**NP_001382913.1 hypoxia up-regulated protein 1 precursor in Gallus gallus**

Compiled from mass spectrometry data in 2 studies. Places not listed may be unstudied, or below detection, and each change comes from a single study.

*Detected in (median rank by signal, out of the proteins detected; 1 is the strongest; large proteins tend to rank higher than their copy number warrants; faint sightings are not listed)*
DF-1 cells [#470 of 2800 (1 study)]
DF-1 cells (Gallus gallus with Infectious bursal disease virus) [#480 of 2900 (1 study)]
upper beak epithelium [#1000 of 1500 (1 study)]